CWLP – Cell wall-plasma membrane linker protein, Arabidopsis thaliana [A0A1I9LSA3]

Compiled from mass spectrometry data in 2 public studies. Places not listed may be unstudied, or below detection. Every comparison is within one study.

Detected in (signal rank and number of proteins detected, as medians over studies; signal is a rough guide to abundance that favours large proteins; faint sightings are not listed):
- seed  rank 4200 of 7800 (1 study)

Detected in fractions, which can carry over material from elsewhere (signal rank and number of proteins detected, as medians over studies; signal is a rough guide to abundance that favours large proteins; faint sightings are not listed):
- seed, polysomes  rank 700 of 6400 (1 study)

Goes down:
- seeds of Arabidopsis thaliana accession Cvi-0; imbibed (48 h) vs after-ripened seeds, monosomal fraction: quantified only in Cvi AR mono (n=3)